Glycerol kinase (glpK), Francisella tularensis

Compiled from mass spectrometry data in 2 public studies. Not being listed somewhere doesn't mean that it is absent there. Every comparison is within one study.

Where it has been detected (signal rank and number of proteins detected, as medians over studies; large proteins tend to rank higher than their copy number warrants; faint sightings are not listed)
• cultured cells | rank 170 of 1300 (1 study)

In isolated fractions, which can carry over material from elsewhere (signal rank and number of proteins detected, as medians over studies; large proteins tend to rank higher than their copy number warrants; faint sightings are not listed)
• cultured cells, membranes | rank 230 of 1100 (1 study)

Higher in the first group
• lpxD1 null mutant vs wild type, both at 18 °C, in membrane-enriched fraction of Francisella tularensis subsp. novicida U112 cultures: 1.9× (n=3)
• lpxD1 null mutant vs wild type, both at 21 °C, in membrane-enriched fraction of Francisella tularensis subsp. novicida U112 cultures: 1.8× (n=3)